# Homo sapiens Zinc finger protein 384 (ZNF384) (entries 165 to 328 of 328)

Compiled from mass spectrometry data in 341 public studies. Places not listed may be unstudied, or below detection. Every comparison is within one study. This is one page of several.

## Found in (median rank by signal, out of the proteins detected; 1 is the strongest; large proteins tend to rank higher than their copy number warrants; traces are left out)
• midbrain organoids [rank 4100 of 6300 (1 study)]
• soleus muscle [rank 3900 of 5800 (1 study)]
• osteosarcoma cells [rank 4400 of 7100 (1 study)]
• prostate cancer cells [rank 4800 of 8400 (2 studies, 4700 to 4900)]
• MIA PaCa-2 cells [rank 4300 of 6800 (3 studies, 4200 to 4700)]
• SK-MEL-2 cells [rank 4700 of 8000 (1 study)]
• AML blasts [rank 4000 of 5800 (2 studies, 3400 to 4500)]
• KM12 cells [rank 4300 of 6700 (1 study)]
• T24 cells [rank 4600 of 7700 (2 studies, 3600 to 5600)]
• HEL92.1.7 cells [rank 4000 of 5800 (1 study)]
• RS4;11 cells [rank 4000 of 5800 (1 study)]
• adrenal gland [rank 4200 of 6300 (1 study)]
• A431 cells [rank 4700 of 8000 (2 studies, 4500 to 4900)]
• HUVEC [rank 4200 of 6500 (1 study)]
• A549 cells [rank 4600 of 7400 (8 studies, middle half 3400 to 5000)]
• HMy2.C1R cells [rank 4700 of 7700 (1 study)]
• jejunal enteroids [rank 4400 of 6700 (1 study)]
• COR-L24 cells [rank 4900 of 8500 (1 study)]
• breast [rank 4100 of 5900 (1 study)]
• VL-17A cells [rank 4200 of 6100 (1 study)]
• OVCAR-3 cells [rank 5000 of 8700 (2 studies, 3300 to 6600)]
• SK-MEL-28 cells [rank 5600 of 11000 (1 study)]
• embryonic stem cells [rank 4600 of 7200 (5 studies, 3400 to 5000)]
• SUM159PT cells [rank 4300 of 6400 (1 study)]
• A673 cells [rank 4300 of 6300 (1 study)]
• NCI-H1568 cells [rank 4600 of 7200 (1 study)]
• HAP1 cells [rank 4600 of 7200 (5 studies, 3000 to 5500)]
• HaCaT cells [rank 5100 of 9000 (2 studies, 4900 to 5400)]
• MCF-7 cells [rank 4900 of 8000 (7 studies, 2800 to 5600)]
• OCI-AML2 cells [rank 4200 of 6100 (1 study)]
• WM239A cells [rank 4600 of 7200 (1 study)]
• SEM cells [rank 5000 of 8100 (1 study)]
• LPS141 cells [rank 4500 of 6600 (1 study)]
• Calu-3 cells (Homo sapiens with Severe acute respiratory syndrome coronavirus 2) [rank 4800 of 7400 (2 studies, 4500 to 5000)]
• cultured cancer cells [rank 5100 of 8300 (1 study)]
• U937 cells [rank 4700 of 7300 (1 study)]
• A-498 cells [rank 4800 of 7400 (1 study)]
• iPSC-derived microglia [rank 4500 of 6500 (1 study)]
• iPSC-derived retinal pigment epithelium [rank 4900 of 7600 (1 study)]
• HepG2 cells [rank 4900 of 7500 (6 studies, 3300 to 5400)]
• NCI-H929 cells [rank 5200 of 8500 (1 study)]
• PSN1 cells [rank 5400 of 8900 (1 study)]
• 293T cells (Homo sapiens with Severe acute respiratory syndrome coronavirus 2) [rank 5000 of 7600 (1 study)]
• 293T cells [rank 5000 of 7600 (1 study)]
• BLM cells [rank 5100 of 7700 (1 study)]
• leukemic stem/progenitor cells [rank 5100 of 7800 (1 study)]
• NCI-H2030 cells [rank 5200 of 7900 (1 study)]
• GAMG cells [rank 5000 of 7400 (1 study)]
• LM2 cells [rank 5000 of 7400 (1 study)]
• PC-3 cells [rank 5200 of 7600 (3 studies, 4500 to 6000)]
• kidney tubular epithelial cells [rank 5700 of 9200 (1 study)]
• HFFF-TERT fibroblasts (Homo sapiens with Human betaherpesvirus 5) [rank 5200 of 7800 (1 study)]
• HT-29 cells [rank 5700 of 9100 (3 studies, 1900 to 6000)]
• trophectoderm-like cells [rank 5600 of 8600 (1 study)]
• MCF10A cells [rank 5400 of 7800 (2 studies, 4200 to 6500)]
• LNCaP cells [rank 5700 of 8800 (1 study)]
• DLD-1 cells [rank 5900 of 9300 (2 studies, 5600 to 6100)]
• lung [rank 5800 of 8800 (1 study)]
• lymphoma cell lines [rank 6000 of 9100 (1 study)]
• foreskin fibroblasts [rank 6000 of 9000 (1 study)]

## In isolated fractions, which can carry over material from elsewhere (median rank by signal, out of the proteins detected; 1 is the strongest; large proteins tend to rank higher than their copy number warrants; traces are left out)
• HEK293F cells, nucleus [rank 910 of 5100 (1 study)]
• Huh7 cells, nucleus [rank 900 of 4200 (1 study)]
• SU-DHL-5 cells, chromatin [rank 850 of 3400 (1 study)]
• U2OS cells, chromatin [rank 970 of 4400 (2 studies, 790 to 1100)]

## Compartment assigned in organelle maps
• nucleus [NCI-H2009 cells, U2OS cells, HEK293 cells, iNeurons]
• chromatin [A549 cells]

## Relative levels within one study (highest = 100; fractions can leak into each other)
• HCC1187 cells 100, HCC1569 cells 90, HCC1937 cells 83, HCC1954 cells 75, down to LCC2 cells 57
• embryoid bodies 100, embryonic stem cells 92, foreskin fibroblasts 55
• embryoid bodies 100, embryonic stem cells 85, foreskin fibroblasts 57
• KYSE-270 cells 100, SU.86.86 cells 81, TT cells 77, COR-L24 cells 49
• Jurkat cells 100, SK-N-AS cells 53, HEK293T cells 43, CAL-33 cells 37
• LPS141 cells 100, SK-MEL-147 cells 71, SK-MEL-2 cells 63, Jurkat cells 62, down to NCI-H1975 cells 31
• ES-2 cells 100, JHOC-5 cells 62, OVSAHO cells 53, A2780 cells 51, down to SK-OV-3 cells 10
• fractions of neural stem cells: nucleus 100, whole 6, cytosol 5

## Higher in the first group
• influenza A virus infection (18 h) vs mock — human A549 cells — 1.8× (n=3)
• embryoid bodies vs iPSCs — embryoid bodies differentiated from human hi12 iPSCs vs human hi12 induced pluripotent stem cells — 1.5× (n=3)
• hypoxia (1% O2, 1 week) vs normoxia (21% O2) — human HEK293 wild-type cells — 2.2× (n=3)
• chronic heat stress 39 °C for 1 day vs 37 °C, wild type — human HEK293T cells — 1.6× (n=3)
• cPDS vs untreated — human HEK293T cells — 1.9× (n=5)
• cysteine-free medium vs complete medium (24 h) — human HEK293T cells — 1.7× (n=4)
• narciclasine (24 h) vs DMSO — human HMC3 microglial cells — 1.6× (n=3)
• Torin2 (24 h) vs DMSO — human HMC3 microglial cells — 1.6× (n=3)
• day 12 vs day 0 of neuronal differentiation — H9 human embryonic stem cells differentiating into induced neurons by NGN2 induction — 1.4× (n=2)
• activation for 6 h vs unstimulated — human Jurkat T cells — 1.6× (n=3)
• MALAT1 knockdown vs negative control — human LM3 hepatocellular carcinoma cells — quantified only in MALAT1 knockdown (n=3)
• large cell neuroendocrine carcinoma vs adenocarcinoma — early-stage non-small cell lung cancer tumours — 1.3× (n=10)
• tamoxifen-resistant (TAMR) vs parental, both serum-starved and unstimulated — human MCF7 breast cancer cells — 3× (n=3)
• tamoxifen-resistant (TAMR) cells with 4-hydroxytamoxifen vs parental cells in normal medium — human MCF7 breast cancer cells — 2.7× (n=3)
• TR-57 (150 nM, 48 h) vs DMSO vehicle — human MDA-MB-231 triple-negative breast cancer cells — 1.5× (n=11)
• E14 (1 µM, 18 h) vs DMSO — human MM.1S multiple myeloma cells — 2.1× (n=4)
• 500 nM brequinar (7 days) vs DMSO — human PaTu-8902 pancreatic cancer cells — 1.4× (n=3)
• 5 uM brequinar (7 days) vs DMSO — human PaTu-8902 pancreatic cancer cells — 1.5× (n=3)
• 10 µM TBBPA vs DMSO (8 days) — in vitro differentiated human SGBS adipocytes — 5.1× (n=4)
• 10-fold excess cysteine vs complete medium (24 h) — human SKBR3 cells — 1.7× (n=3)
• oxaliplatin vs untreated, both with OGT knockdown — human SW620 colorectal cancer cells — 2.7× (n=3)
• Pladienolide B (1.5 nM, 48 h) vs untreated — human SW620 colorectal adenocarcinoma cells — 1.3× (n=3)
• DON vs untreated — human U1 promonocytic cells latently infected with HIV-1 — 1.9× (n=3)
• DON plus prostratin vs untreated — human U1 promonocytic cells latently infected with HIV-1 — 2.1× (n=3)

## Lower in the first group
• 22Rv1 prostate cancer cells vs benign RWPE-1 cells, both in MEM — human 22Rv1 prostate cancer cells vs human RWPE-1 benign prostate epithelial cells — 3.9× (n=3)
• bleomycin (60 ug/mL, 72 h) vs DMSO control — human A549 lung adenocarcinoma cells — 1.8× (n=5)
• EBV infection (2 days) vs uninfected — primary B cells isolated from human peripheral blood and cultured — 1.3× (n=3)
• EBV infection (4 days) vs uninfected — primary B cells isolated from human peripheral blood and cultured — 2.1× (n=3)
• EBV infection (7 days) vs uninfected — primary B cells isolated from human peripheral blood and cultured — 2.3× (n=3)
• EBV infection (14 days) vs uninfected — primary B cells isolated from human peripheral blood and cultured — 2.4× (n=3)
• EBV infection (28 days) vs uninfected — primary B cells isolated from human peripheral blood and cultured — 2.1× (n=3)
• 24 h after induction vs uninduced, both DMSO vehicle — chromatin fraction of human BLaER1 cells — 1.8× (n=3)
• cortical organoids (BrainPhys medium) vs undifferentiated iPSCs — 10-week cortical organoids differentiated from human induced pluripotent stem cells vs human induced pluripotent stem cells (UCLiOO017-A-1 line) — 4.5× (n=3)
• doxycycline-induced EWSR1-FLI1 knockdown vs untreated — human EW-7 Ewing sarcoma cells with doxycycline-inducible EWSR1-FLI1 shRNA — 1.8× (n=3)
• 5 µM FRB44 vs untreated — patient-derived GNS166 glioma stem cells cultured as adherent neural stem cell cultures — 1.7× (n=4)
• 5 µM FRB56 vs untreated — patient-derived GNS166 glioma stem cells cultured as adherent neural stem cell cultures — 1.9× (n=4)
• day 7 of neuronal induction vs undifferentiated iPSCs — human iPSC-derived cells carrying doxycycline-inducible NGN2, cultured feeder-free — 2× (n=3)
• day 14 of neuronal induction vs undifferentiated iPSCs — human iPSC-derived cells carrying doxycycline-inducible NGN2, cultured feeder-free — 1.8× (n=3)
• iPSC-derived endothelial cells (day 21) vs undifferentiated iPSCs — human iPSC-derived endothelial cells vs human induced pluripotent stem cells — quantified only in iPSC (n=3)
• day 14 of neuronal differentiation vs undifferentiated iPSCs — human KOLF2.1J iPSCs differentiated into neurons in culture — 1.6× (n=5)
• day 21 of neuronal differentiation vs undifferentiated iPSCs — human KOLF2.1J iPSCs differentiated into neurons in culture — 1.8× (n=5)
• day 28 of neuronal differentiation vs undifferentiated iPSCs — human KOLF2.1J iPSCs differentiated into neurons in culture — 2.5× (n=5)
• LNCaP prostate cancer cells vs benign RWPE-1 cells, both in MEM — human LNCaP prostate cancer cells vs human RWPE-1 benign prostate epithelial cells — quantified only in RWPE-1 MEM (n=3)
• palbociclib (7 days) vs DMSO, in serum-containing medium — human MDA-MB-231 breast cancer cells — 2.3× (n=2)
• palbociclib (7 days) vs DMSO, serum-free medium for the last 24 h — human MDA-MB-231 breast cancer cells — 2.3× (n=3)
• radioresistant vs parental (radiosensitive) — human MDA-MB-231 triple-negative breast cancer cells — 2.8× (n=3)
• doxycycline-induced EWSR1-FLI1 knockdown vs untreated — human MHH-ES-1 Ewing sarcoma cells with doxycycline-inducible EWSR1-FLI1 shRNA — 4.4× (n=3)
• MEK inhibitor (72 h) vs DMSO — human high-grade serous ovarian cancer cells — quantified only in DMSO (n=3)
• PC3 prostate cancer cells vs benign RWPE-1 cells, both in MEM — human PC3 prostate cancer cells vs human RWPE-1 benign prostate epithelial cells — 2.1× (n=3)
• STAU1 knockdown vs control — human RD embryonal rhabdomyosarcoma cells — 1.8× (n=3)
• doxycycline-induced EWSR1-FLI1 knockdown vs untreated — human RD-ES Ewing sarcoma cells with doxycycline-inducible EWSR1-FLI1 shRNA — 4.7× (n=3)
• 10 µM TBBPS vs DMSO (4 days) — in vitro differentiated human SGBS adipocytes — quantified only in DMSO 4 days (n=4)
• TBXT-inhibiting DARPin D4 vs control DARPin E3_5, both with non-targeting sgRNA — human UM-Chor1 chordoma cells expressing Cas9 — 1.7× (n=3)
• TBXT-inhibiting DARPin D4 vs control DARPin E3_5, both with IGFBP3 knockout — human UM-Chor1 chordoma cells expressing Cas9 — 1.7× (n=3)
• aging vs control — human WI-38 fibroblast cells — 2×

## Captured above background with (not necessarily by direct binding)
• 50 µM EdU vs no EdU — EdU-labelled chromatin pull-downs from human cultured cells — quantified only in 50 µM EdU (n=3)
• AMANZI G RNA pull-down vs sense control RNA pull-down — RNA pull-downs from nuclear extract of human cultured cells — 2× (n=3)
• RING1B pull-down vs IgG control, quiescent cells — anti-RING1B pull-downs from human fibroblasts vs anti-IgG pull-downs from human fibroblasts — quantified only in Quiescent RING1B (n=3)
• EHMT2-BirA*Flag pull-down vs BirA*Flag alone — streptavidin pull-downs from human HEK293 cells — 17× (n=3)
• GlcNAz labeling vs no GlcNAz — GlcNAz click-chemistry pull-downs from human HEK293T cells — 5.6× (n=3)
• MAFG miniTurbo pull-down (DMSO) vs NLS-miniTurbo control — streptavidin pull-downs of biotinylated proteins from human HEK293T cells expressing miniTurbo fusions — 52× (n=2)
• MYB ChIP vs IgG ChIP, both DMSO-treated — ChIP pull-downs of crosslinked chromatin from human Jurkat cells — 2.5× (n=4)
• FOXA1-BioID vs GFP-BioID — streptavidin pull-downs of BioID fusions from human LNCaP cells — 11× (n=3)
• H3K9me3-targeted ProtA-Turbo vs IgG-targeted control — streptavidin pull-downs after antibody-targeted ProtA-Turbo biotinylation in human MCF7 cells — 2× (n=3)
• His6-Max pull-down vs His6-GFP control pull-down — His6-tagged bait pull-downs on m-IMAC columns from human MCF-7 cell lysate — 4.3× (n=3, technical repeats)
• IRF9-TurboID vs TurboID-GFP, both with IFN-α2 for 20 min — streptavidin pull-downs of biotinylated proteins from human MRC-5/hTERT lung fibroblasts expressing TurboID fusions — 7.7× (n=3)
• IRF9-TurboID vs TurboID-GFP, both with IFN-α2 for 120 min — streptavidin pull-downs of biotinylated proteins from human MRC-5/hTERT lung fibroblasts expressing TurboID fusions — 11× (n=3)
• C/EBPα p42-BirA vs BirA alone — neutravidin pull-downs of biotinylated proteins from human NB4 cells expressing BirA ligase — 12× (n=8)
• C/EBPα p30-BirA vs BirA alone — neutravidin pull-downs of biotinylated proteins from human NB4 cells expressing BirA ligase — 8.7× (n=4)
• FOXA1-BioID vs GFP-BioID — streptavidin pull-downs of BioID fusions from human NCI-H660 cells — quantified only in FOXA1 bait (n=3)
• FOXA2-BioID vs GFP-BioID — streptavidin pull-downs of BioID fusions from human NCI-H660 cells — quantified only in FOXA2 bait (n=3)
• GFP-ZNF384 pull-down vs GFP-NLS alone — anti-GFP pull-downs from human U2OS Flp-In/T-Rex cells expressing GFP-tagged proteins — quantified only in GFP-ZNF384 (n=3)
• PARP1-GFP pull-down vs GFP alone, both UV-C irradiated — anti-GFP pull-downs from human U2OS (FRT) cells expressing GFP-tagged proteins — 6.6× (n=4)
• GFP-PARP2 pull-down vs GFP alone, both UV-C irradiated — anti-GFP pull-downs from human U2OS (FRT) cells expressing GFP-tagged proteins — 2.1× (n=4)
• myc-BirA*-TLE1 proximity labelling vs myc-BirA* alone — streptavidin pull-downs from human U2OS cells expressing myc-BirA* constructs — 2.3× (n=2)
• myc-BirA*-TLE3 proximity labelling vs myc-BirA* alone — streptavidin pull-downs from human U2OS cells expressing myc-BirA* constructs — 3.3× (n=2)
• TurboID-Δ133p53α pull-down vs TurboID alone — streptavidin pull-downs from human U2OS Flp-In T-REx cells expressing TurboID fusions, induced with tetracycline for 24 h — 2.7× (n=3)
• TurboID-Δ133p53β pull-down vs TurboID alone — streptavidin pull-downs from human U2OS Flp-In T-REx cells expressing TurboID fusions, induced with tetracycline for 24 h — 2× (n=3)
• H3K9me3-targeted ProtA-Turbo vs IgG-targeted control — streptavidin pull-downs after antibody-targeted ProtA-Turbo biotinylation in human U937 cells — 2.1× (n=3)

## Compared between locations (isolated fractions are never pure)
• embryonal carcinoma cells vs foreskin fibroblasts — Homo sapiens — quantified only in EC cells (n=3)
• nucleus vs cytosol, resting cells — Homo sapiens CD4+ T cells — 9.9× higher (n=3)
• nucleus vs cytoplasm in mock-infected cells — Homo sapiens cultured cells — quantified only in mock nucleus (n=4)
• foreskin fibroblasts vs HS980 embryonic stem cells — Homo sapiens — 1.5× lower (n=3)
• nuclear fraction vs cytoplasmic fraction — Homo sapiens HEK293F cells — quantified only in nucleus input (n=4)
• nucleus vs whole cell input — human neural stem cells — 15× higher (n=4)
• nucleus vs cytosol — human neural stem cells — 19× higher (n=4)
• RKO cells vs iPSCs — Homo sapiens — 2× higher (n=3)

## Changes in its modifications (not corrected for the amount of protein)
• K404 acetylation (Q8TF68): HDAC3 knockout with catalytically inactive HDAC3 vs wild type — human HAP1 cells — 1.5× higher (n=3)
• S214 phosphorylation (Q8TF68): brigatinib (2.5 µM, 24 h) vs untreated — human OVCAR-8 ovarian cancer cells — 1.3× higher (n=3)
• T368 phosphorylation (Q8TF68): 30 min anti-IgM stimulation vs unstimulated, both with DMSO solvent — human BL-2 Burkitt lymphoma cells — 8.8× lower (n=2)